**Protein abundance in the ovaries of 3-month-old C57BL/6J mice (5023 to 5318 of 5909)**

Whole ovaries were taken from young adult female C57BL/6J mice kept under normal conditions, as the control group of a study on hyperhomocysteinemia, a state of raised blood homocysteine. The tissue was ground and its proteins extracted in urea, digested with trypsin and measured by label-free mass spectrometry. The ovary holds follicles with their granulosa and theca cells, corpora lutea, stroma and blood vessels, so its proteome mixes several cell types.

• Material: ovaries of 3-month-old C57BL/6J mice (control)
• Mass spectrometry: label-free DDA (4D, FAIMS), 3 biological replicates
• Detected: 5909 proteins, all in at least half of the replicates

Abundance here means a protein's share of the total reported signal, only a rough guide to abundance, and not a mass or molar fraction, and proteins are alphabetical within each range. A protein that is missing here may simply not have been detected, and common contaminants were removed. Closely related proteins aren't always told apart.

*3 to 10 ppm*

| gene | protein name |
| --- | --- |
| Abcc3 | ATP-binding cassette sub-family C member 3 |
| Abitram | Protein Abitram |
| Ace2 | Angiotensin-converting enzyme 2 |
| Agap3 | Arf-GAP with GTPase, ANK repeat and PH domain-containing protein 3 |
| Akap10 | A-kinase anchor protein 10, mitochondrial |
| Alas1 | 5-aminolevulinate synthase, non-specific, mitochondrial |
| Alg8 | Dolichyl pyrophosphate Glc1Man9GlcNAc2 alpha-1,3-glucosyltransferase |
| Alkbh5 | RNA demethylase ALKBH5 |
| Alkbh7 | Alpha-ketoglutarate-dependent dioxygenase alkB homolog 7, mitochondrial |
| Arfip2 | Arfaptin-2 |
| Arhgap12 | Rho GTPase-activating protein 12 |
| Arhgap42 | Rho GTPase-activating protein 42 |
| Arl6 | ADP-ribosylation factor-like protein 6 |
| Arnt | Aryl hydrocarbon receptor nuclear translocator |
| Atp6v0a2 | V-type proton ATPase 116 kDa subunit a 2 |
| Avl9 | Late secretory pathway protein AVL9 homolog |
| B3galt6 | Beta-1,3-galactosyltransferase 6 |
| Baz2a | Bromodomain adjacent to zinc finger domain protein 2A |
| Bche | Cholinesterase |
| Bcl2l1 | Bcl-2-like protein 1 |
| Bloc1s1 | Biogenesis of lysosome-related organelles complex 1 subunit 1 |
| Brap | BRCA1-associated protein |
| Brat1 | Integrator complex assembly factor BRAT1 |
| C1s1 | Complement C1s-1 subcomponent |
| C8b | Complement component C8 beta chain |
| Camkk2 | Calcium/calmodulin-dependent protein kinase kinase 2 |
| Cant1 | Soluble calcium-activated nucleotidase 1 |
| Capn5 | Calpain-5 |
| Capn7 | Calpain-7 |
| Casc3 | Protein CASC3 |
| Casp12 | Caspase-12 |
| Casp9 | Caspase-9 |
| Cbx8 | Chromobox protein homolog 8 |
| Ccdc102a | Coiled-coil domain-containing protein 102A |
| Ccdc171 | Coiled-coil domain-containing protein 171 |
| Cdc37l1 | Hsp90 co-chaperone Cdc37-like 1 |
| Cdh3 | Cadherin-3 |
| Cdk13 | Cyclin-dependent kinase 13 |
| Cdk17 | Cyclin-dependent kinase 17 |
| Cdkn2aipnl | CDKN2AIP N-terminal-like protein |
| Cep135 | Centrosomal protein of 135 kDa |
| Chmp6 | Charged multivesicular body protein 6 |
| Ciao2a | Cytosolic iron-sulfur assembly component 2A |
| Cnnm3 | Metal transporter CNNM3 |
| Cnot6 | CCR4-NOT transcription complex subunit 6 |
| Cntfr | Ciliary neurotrophic factor receptor subunit alpha |
| Col4a4 | Collagen alpha-4(IV) chain |
| Cpne2 | Copine-2 |
| Creld2 | Protein disulfide isomerase Creld2 |
| Cryab | Alpha-crystallin B chain |
| Ctdsp1 | Carboxy-terminal domain RNA polymerase II polypeptide A small phosphatase 1 |
| Ctnna2 | Catenin alpha-2 |
| Cyb5r4 | Cytochrome b5 reductase 4 |
| Cyfip2 | Cytoplasmic FMR1-interacting protein 2 |
| Cyp27a1 | Sterol 26-hydroxylase, mitochondrial |
| Dcaf11 | DDB1- and CUL4-associated factor 11 |
| Dcaf13 | DDB1- and CUL4-associated factor 13 |
| Dcp2 | m7GpppN-mRNA hydrolase |
| Ddx31 | ATP-dependent DNA helicase DDX31 |
| Dennd2b | DENN domain-containing protein 2B |
| Dennd6a | Protein DENND6A |
| Dhrsx | Polyprenol dehydrogenase |
| Dhx57 | Putative ATP-dependent RNA helicase DHX57 |
| Dnaaf5 | Dynein axonemal assembly factor 5 |
| Dnajb2 | DnaJ homolog subfamily B member 2 |
| Dnajc1 | DnaJ homolog subfamily C member 1 |
| Dnm1 | Dynamin-1 |
| Dohh | Deoxyhypusine hydroxylase |
| Dok1 | Docking protein 1 |
| Dtnbp1 | Dysbindin |
| Dtx3l | E3 ubiquitin-protein ligase DTX3L |
| Dusp12 | Dual specificity protein phosphatase 12 |
| Eef1akmt1 | EEF1A lysine methyltransferase 1 |
| Eif2ak2 | Interferon-induced, double-stranded RNA-activated protein kinase |
| Emilin2 | EMILIN-2 |
| Eno3 | Beta-enolase |
| Enpp4 | Bis(5'-adenosyl)-triphosphatase enpp4 |
| F9 | Coagulation factor IX |
| Fam13a | Protein FAM13A |
| Ferry3 | FERRY endosomal RAB5 effector complex subunit 3 |
| Fkbp7 | Peptidyl-prolyl cis-trans isomerase FKBP7 |
| Foxk2 | Forkhead box protein K2 |
| FRRS1 | Ferric-chelate reductase 1 |
| Gca | Grancalcin |
| Gigyf1 | GRB10-interacting GYF protein 1 |
| Gng11 | Guanine nucleotide-binding protein G(I)/G(S)/G(O) subunit gamma-11 |
| Gorasp1 | Golgi reassembly-stacking protein 1 |
| Gpt2 | Alanine aminotransferase 2 |
| Gstm6 | Glutathione S-transferase Mu 6 |
| Guf1 | Translation factor Guf1, mitochondrial |
| Hbb-y | Hemoglobin subunit epsilon-Y2 |
| Hgh1 | Protein HGH1 homolog |
| Hltf | Helicase-like transcription factor |
| Hpgd | 15-hydroxyprostaglandin dehydrogenase [NAD(+)] |
| Hras | GTPase HRas |
| Hsf1 | Heat shock factor protein 1 |
| Hykk | Hydroxylysine kinase |
| Ifit1 | Antiviral innate immune response effector IFIT1 |
| Ifitm2 | Interferon-induced transmembrane protein 2 |
| Ift122 | Intraflagellar transport protein 122 homolog |
| Ift70a1 | Intraflagellar transport protein 70A1 |
| Igf2bp2 | Insulin-like growth factor 2 mRNA-binding protein 2 |
| Inhba | Inhibin beta A chain |
| Inpp5k | Inositol polyphosphate 5-phosphatase K |
| Irak4 | Interleukin-1 receptor-associated kinase 4 |
| Itprid2 | Protein ITPRID2 |
| Itsn2 | Intersectin-2 |
| Jph2 | Junctophilin-2 |
| Kct2 | Keratinocyte-associated transmembrane protein 2 |
| Kdm4a | Lysine-specific demethylase 4A |
| Kdm5b | Lysine-specific demethylase 5B |
| Kiaa0319l | Dyslexia-associated protein KIAA0319-like protein |
| Kiaa2013 | Uncharacterized protein KIAA2013 |
| Kpna1 | Importin subunit alpha-5 |
| Kyat1 | Kynurenine--oxoglutarate transaminase 1 |
| Larp4b | La-related protein 4B |
| Lcn2 | Neutrophil gelatinase-associated lipocalin |
| Ldb3 | LIM domain-binding protein 3 |
| Limd2 | LIM domain-containing protein 2 |
| Lpxn | Leupaxin |
| Lrrfip1 | Leucine-rich repeat flightless-interacting protein 1 |
| Lrrk2 | Leucine-rich repeat serine/threonine-protein kinase 2 |
| Lsg1 | Large subunit GTPase 1 homolog |
| Ltbp3 | Latent-transforming growth factor beta-binding protein 3 |
| Ly6c1 | Lymphocyte antigen 6C1 |
| Lysmd2 | LysM and putative peptidoglycan-binding domain-containing protein 2 |
| Map1lc3a | Microtubule-associated protein 1 light chain 3 alpha |
| Map2k5 | Dual specificity mitogen-activated protein kinase kinase 5 |
| Map3k3 | Mitogen-activated protein kinase kinase kinase 3 |
| Map3k4 | Mitogen-activated protein kinase kinase kinase 4 |
| Mark3 | MAP/microtubule affinity-regulating kinase 3 |
| Mbnl1 | Muscleblind-like protein 1 |
| Mdc1 | Mediator of DNA damage checkpoint protein 1 |
| Mdm1 | Nuclear protein MDM1 |
| Me3 | NADP-dependent malic enzyme, mitochondrial |
| Med10 | Mediator of RNA polymerase II transcription subunit 10 |
| Men1 | Menin |
| Mettl13 | eEF1A lysine and N-terminal methyltransferase |
| Mettl9 | Protein-L-histidine N-pros-methyltransferase |
| Mfsd1 | Lysosomal dipeptide transporter MFSD1 |
| Miga2 | Mitoguardin 2 |
| Mkrn2 | E3 ubiquitin-protein ligase makorin-2 |
| Mpp7 | MAGUK p55 subfamily member 7 |
| Mrpl15 | Large ribosomal subunit protein uL15m |
| Mrpl43 | Large ribosomal subunit protein mL43 |
| Mrpl47 | Large ribosomal subunit protein uL29m |
| Msln | Mesothelin |
| Naa38 | N-alpha-acetyltransferase 38, NatC auxiliary subunit |
| Natd1 | Protein NATD1 |
| Nck2 | Cytoplasmic protein NCK2 |
| Necap1 | Adaptin ear-binding coat-associated protein 1 |
| Neu1 | Sialidase-1 |
| Ngfr | Tumor necrosis factor receptor superfamily member 16 |
| Nhsl2 | NHS-like protein 2 |
| Nmd3 | 60S ribosomal export protein NMD3 |
| Nos1ap | Carboxyl-terminal PDZ ligand of neuronal nitric oxide synthase protein |
| Nrbp2 | Nuclear receptor-binding protein 2 |
| Nrde2 | Nuclear exosome regulator NRDE2 |
| Nrp2 | Neuropilin-2 |
| Nsrp1 | Nuclear speckle splicing regulatory protein 1 |
| Nt5dc1 | 5'-nucleotidase domain-containing protein 1 |
| Ntaq1 | Protein N-terminal glutamine amidohydrolase |
| Nudt14 | Uridine diphosphate glucose pyrophosphatase NUDT14 |
| Nudt16 | U8 snoRNA-decapping enzyme |
| Ogfod3 | 2-oxoglutarate and iron-dependent oxygenase domain-containing protein 3 |
| P01655 | Ig kappa chain V-III region PC 7132 |
| P01807 | Ig heavy chain V region X44 |
| P18524 | Ig heavy chain V region RF |
| P33monox | Putative monooxygenase p33MONOX |
| P4ha2 | Prolyl 4-hydroxylase subunit alpha-2 |
| Pals1 | Protein PALS1 |
| Parp4 | Protein mono-ADP-ribosyltransferase PARP4 |
| Patl1 | Protein PAT1 homolog 1 |
| Pdzd11 | PDZ domain-containing protein 11 |
| Pdzd8 | PDZ domain-containing protein 8 |
| Phf23 | PHD finger protein 23 |
| Pid1 | PTB-containing, cubilin and LRP1-interacting protein |
| Pitpnc1 | Cytoplasmic phosphatidylinositol transfer protein 1 |
| Pkd2 | Polycystin-2 |
| Pkp4 | Plakophilin-4 |
| Plaat3 | Phospholipase A and acyltransferase 3 |
| Plekha6 | Pleckstrin homology domain-containing family A member 6 |
| Poll | DNA polymerase lambda |
| Polr1d | DNA-directed RNA polymerases I and III subunit RPAC2 |
| Polr2d | DNA-directed RNA polymerase II subunit RPB4 |
| Pop7 | Ribonuclease P protein subunit p20 |
| Pptc7 | Protein phosphatase PTC7 homolog |
| Prim1 | DNA primase small subunit |
| Prmt6 | Protein arginine N-methyltransferase 6 |
| Prmt7 | Protein arginine N-methyltransferase 7 |
| Ptdss2 | Phosphatidylserine synthase 2 |
| Pxk | PX domain-containing protein kinase-like protein |
| Q3UST5 | UPF0764 protein C16orf89 homolog |
| Q8VE95 | UPF0598 protein C8orf82 homolog |
| Qpctl | Glutaminyl-peptide cyclotransferase-like protein |
| Rab23 | Ras-related protein Rab-23 |
| Rab28 | Ras-related protein Rab-28 |
| Rab33a | Ras-related protein Rab-33A |
| Rab43 | Ras-related protein Rab-43 |
| Rabl2 | Rab-like protein 2A |
| Rac2 | Ras-related C3 botulinum toxin substrate 2 |
| Raf1 | RAF proto-oncogene serine/threonine-protein kinase |
| Ranbp10 | Ran-binding protein 10 |
| Rap2a | Ras-related protein Rap-2a |
| Rbm45 | RNA-binding protein 45 |
| Rc3h1 | Roquin-1 |
| Retreg2 | Reticulophagy regulator 2 |
| Rilpl2 | RILP-like protein 2 |
| Rnasel | 2-5A-dependent ribonuclease |
| Robo1 | Roundabout homolog 1 |
| Rpap1 | RNA polymerase II-associated protein 1 |
| Rpl7l1 | Large ribosomal subunit protein uL30-like 1 |
| Rpp25l | Ribonuclease P protein subunit p25-like protein |
| Rtn4ip1 | NAD(P)H oxidoreductase RTN4IP1, mitochondrial |
| Samd9l | Sterile alpha motif domain-containing protein 9-like |
| Sde2 | Splicing regulator SDE2 |
| Serpinb8 | Serpin B8 |
| Sesn3 | Sestrin-3 |
| Sgcb | Beta-sarcoglycan |
| Sipa1l3 | Signal-induced proliferation-associated 1-like protein 3 |
| Slain2 | SLAIN motif-containing protein 2 |
| Slc16a3 | Monocarboxylate transporter 4 |
| Smg8 | Nonsense-mediated mRNA decay factor SMG8 |
| Smoc1 | SPARC-related modular calcium-binding protein 1 |
| Snf8 | Vacuolar-sorting protein SNF8 |
| Snx7 | Sorting nexin-7 |
| Snx8 | Sorting nexin-8 |
| Sos1 | Son of sevenless homolog 1 |
| Sphk2 | Sphingosine kinase 2 |
| Stam | Signal transducing adapter molecule 1 |
| Stim2 | Stromal interaction molecule 2 |
| Stk38l | Serine/threonine-protein kinase 38-like |
| Stn1 | CST complex subunit STN1 |
| Stx2 | Syntaxin-2 |
| Stxbp5 | Syntaxin-binding protein 5 |
| Taf10 | Transcription initiation factor TFIID subunit 10 |
| Tars3 | Threonine--tRNA ligase 2, cytoplasmic |
| Tbc1d10b | TBC1 domain family member 10B |
| Tbc1d4 | TBC1 domain family member 4 |
| Tbck | TBC domain-containing protein kinase-like protein |
| Ten1 | CST complex subunit TEN1 |
| Thap11 | THAP domain-containing protein 11 |
| Thbd | Thrombomodulin |
| Tmem104 | Transmembrane protein 104 |
| Tmem164 | Transmembrane protein 164 |
| Tmem175 | Endosomal/lysosomal proton channel TMEM175 |
| Tmem176b | Transmembrane protein 176B |
| Tmem186 | Transmembrane protein 186 |
| Tmem63a | Mechanosensitive cation channel TMEM63A |
| Tmem87b | Transmembrane protein 87B |
| Tnik | Traf2 and NCK-interacting protein kinase |
| Tnrc18 | Trinucleotide repeat-containing gene 18 protein |
| Traf6 | TNF receptor-associated factor 6 |
| Trip13 | Pachytene checkpoint protein 2 homolog |
| Trir | Telomerase RNA component interacting RNase |
| Trnau1ap | tRNA selenocysteine 1-associated protein 1 |
| Tssc4 | U5 small nuclear ribonucleoprotein TSSC4 |
| Ttc33 | Tetratricopeptide repeat protein 33 |
| Ttc5 | Tetratricopeptide repeat protein 5 |
| Tulp3 | Tubby-related protein 3 |
| Tut7 | Terminal uridylyltransferase 7 |
| Ubqln3 | Ubiquilin-3 |
| Unk | RING finger protein unkempt homolog |
| Upk1b | Uroplakin-1b |
| Usp16 | Ubiquitin carboxyl-terminal hydrolase 16 |
| Usp34 | Ubiquitin carboxyl-terminal hydrolase 34 |
| Utp25 | U3 small nucleolar RNA-associated protein 25 homolog |
| Vipas39 | Spermatogenesis-defective protein 39 homolog |
| Vma22 | Vacuolar ATPase assembly protein VMA22 |
| Vps39 | Vam6/Vps39-like protein |
| Vps53 | Vacuolar protein sorting-associated protein 53 homolog |
| Wdfy2 | WD repeat and FYVE domain-containing protein 2 |
| Wdr24 | GATOR2 complex protein WDR24 |
| Xiap | E3 ubiquitin-protein ligase XIAP |
| Xirp2 | Xin actin-binding repeat-containing protein 2 |
| Xpc | DNA repair protein complementing XP-C cells homolog |
| Ythdf2 | YTH domain-containing family protein 2 |
| Zc2hc1a | Zinc finger C2HC domain-containing protein 1A |
| Zdhhc6 | Palmitoyltransferase ZDHHC6 |
| Zfa | Zinc finger autosomal protein |
| Znf280c | Zinc finger protein 280C |
| Znf503 | Zinc finger protein 503 |
| Znf652 | Zinc finger protein 652 |
| Znf668 | Zinc finger protein 668 |
| Zrsr2 | U2 small nuclear ribonucleoprotein auxiliary factor 35 kDa subunit-related protein 2 |
| Zyg11b | Protein zyg-11 homolog B |

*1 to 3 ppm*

| gene | description |
| --- | --- |
| Acp5 | Tartrate-resistant acid phosphatase type 5 |
| Bmpr2 | Bone morphogenetic protein receptor type-2 |
| Casp2 | Caspase-2 |
| Ddx24 | ATP-dependent RNA helicase DDX24 |
| Dock8 | Dedicator of cytokinesis protein 8 |
| Lrrc41 | Leucine-rich repeat-containing protein 41 |
| Mlkl | Mixed lineage kinase domain-like protein |
| Rrad | GTP-binding protein RAD |
| Slc12a9 | Solute carrier family 12 member 9 |
| Tspan14 | Tetraspanin-14 |